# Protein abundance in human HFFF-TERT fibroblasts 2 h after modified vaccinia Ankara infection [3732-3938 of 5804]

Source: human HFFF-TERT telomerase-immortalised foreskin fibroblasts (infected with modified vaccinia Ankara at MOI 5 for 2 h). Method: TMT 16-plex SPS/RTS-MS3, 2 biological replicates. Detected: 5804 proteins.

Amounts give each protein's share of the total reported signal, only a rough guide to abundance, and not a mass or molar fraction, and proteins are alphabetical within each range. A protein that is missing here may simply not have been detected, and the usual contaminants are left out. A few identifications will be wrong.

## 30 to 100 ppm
gene	accession
ADAM10	O14672
ADH1B	P00325
AFF3	P51826
ANAPC5	Q9UJX4
ANKRD13A	Q8IZ07
APOBEC3C	Q9NRW3
ARFIP2	P53365
ARGLU1	Q9NWB6
ARHGEF11	O15085
ARPP19	P56211
ARSB	P15848
ATF7IP	Q6VMQ6
ATG12	O94817
ATP12A	P54707
BABAM1	Q9NWV8
BAG1	Q99933
BAP1	Q92560
BIN3	Q9NQY0
BLM	P54132
BRCA1	P38398
C14orf119	Q9NWQ9
C5orf22	Q49AR2
CACTIN	Q8WUQ7
CCP110	O43303
CDH13	P55290
CDR2	Q01850
CHLSN	Q9BRJ6
CHM	P24386
CHMP2B	Q9UQN3
CKAP2L	Q8IYA6
CNRIP1	Q96F85
COMMD10	Q9Y6G5
COX17	Q14061
CPT2	P23786
CUEDC2	Q9H467
CYB5B	O43169
DAXX	Q9UER7
DDRGK1	Q96HY6
DDX51	Q8N8A6
DENND10	Q8TCE6
DENND2B	P78524
DGUOK	Q16854
DIABLO	Q9NR28
DNAJA3	Q96EY1
DPH1	Q9BZG8
DSCC1	Q9BVC3
DTX3L	Q8TDB6
DUSP12	Q9UNI6
ECSIT	Q9BQ95
ELOA	Q14241
EMC4	Q5J8M3
ENO3	P13929
ENPP2	Q13822
ERBB4	Q15303
ERGIC2	Q96RQ1
ERLEC1	Q96DZ1
EXOC6	Q8TAG9
EXT2	Q93063
EZH2	Q15910
FADS1	O60427
FAR1	Q8WVX9
FCHSD2	O94868
FGD4	Q96M96
FKBP11	Q9NYL4
FOSL1	P15407
FOXK1	P85037
FOXK2	Q01167
FZD6	O60353
GALM	Q96C23
GALNT1	Q10472
GALNT5	Q7Z7M9
GATB	O75879
GATC	O43716
GCFC2	P16383
GIT2	Q14161
GPR107	Q5VW38
GPS2	Q13227
GSTM4	Q03013
H2BC26	Q8N257
HDAC3	O15379
HMGN3	Q15651
HSPB6	O14558
IGFBP7	Q16270
ILKAP	Q9H0C8
INCENP	Q9NQS7
ITGA6	P23229
ITSN1	Q15811
KDM5A	P29375
KIF3B	O15066
L3HYPDH	Q96EM0
LEMD2	Q8NC56
LRRC8D	Q7L1W4
LSM3	P62310
LYST	Q99698
MAD1L1	Q9Y6D9
MAPKAPK3	Q16644
MED12	Q93074
MFN2	O95140
MPHOSPH6	Q99547
MRPL21	Q7Z2W9
MRPS18B	Q9Y676
MRPS34	P82930
MTX1	Q13505
MYO9A	B2RTY4
NAA40	Q86UY6
NACC1	Q96RE7
NDUFA6	P56556
NIPSNAP1	Q9BPW8
NOC4L	Q9BVI4
NUDCD2	Q8WVJ2
NUDT1	P36639
OSGEP	Q9NPF4
OTUD4	Q01804
PARVB	Q9HBI1
PBLD	P30039
PBRM1	Q86U86
PBX3	P40426
PC	P11498
PCDH18	Q9HCL0
PDCL	Q13371
PDZRN3	Q9UPQ7
PEX19	P40855
PGM2L1	Q6PCE3
PHC2	Q8IXK0
PI4K2B	Q8TCG2
PLCH1	Q4KWH8
PLCXD3	Q63HM9
PLXND1	Q9Y4D7
POLR2M	Q6EEV4
POLR3A	O14802
POMK	Q9H5K3
POMP	Q9Y244
POSTN	Q15063
PPIG	Q13427
PPIL2	Q13356
PPP1R2	P41236
PRC1	O43663
PRCP	P42785
PRKD1	Q15139
PSMB10	P40306
PTEN	P60484
PTN	P21246
PTPN9	P43378
PUDP	Q08623
QTRT2	Q9H974
RBM7	Q9Y580
RBMS1	P29558
RPUSD2	Q8IZ73
RRAD	P55042
S100A2	P29034
SCAMP3	O14828
SDF2L1	Q9HCN8
SEL1L	Q9UBV2
SGPL1	O95470
SHC1	P29353
SLC12A2	P55011
SLC16A3	O15427
SLC9A1	P19634
SLX9	Q9NSI2
SMARCB1	Q12824
SMG8	Q8ND04
SNCA	P37840
SNTA1	Q13424
SNX21	Q969T3
SPAG7	O75391
SPATS2	Q86XZ4
SRA1	Q9HD15
SRFBP1	Q8NEF9
SUPV3L1	Q8IYB8
SYPL1	Q16563
TACC2	O95359
TACC3	Q9Y6A5
TAF2	Q6P1X5
TAP1	Q03518
TAP2	Q03519
TBC1D13	Q9NVG8
TBC1D17	Q9HA65
TBC1D22A	Q8WUA7
TBP	P20226
TFE3	P19532
TIMM10	P62072
TJAP1	Q5JTD0
TMCO1	Q9UM00
TP53I11	O14683
TRAFD1	O14545
TRIM23	P36406
TRMT1L	Q7Z2T5
TRMU	O75648
TUBGCP3	Q96CW5
TUT4	Q5TAX3
TYMS	P04818
UBAP2	Q5T6F2
UBXN1	Q04323
UNC119B	A6NIH7
UPF3B	Q9BZI7
USP53	Q70EK8
VEZF1	Q14119
WDR18	Q9BV38
XXYLT1	Q8NBI6
YBEY	P58557
YTHDC1	Q96MU7
YTHDF2	Q9Y5A9
ZC2HC1A	Q96GY0
ZC3H11A	O75152
ZFYVE1	Q9HBF4
ZMYND8	Q9ULU4
ZNF622	Q969S3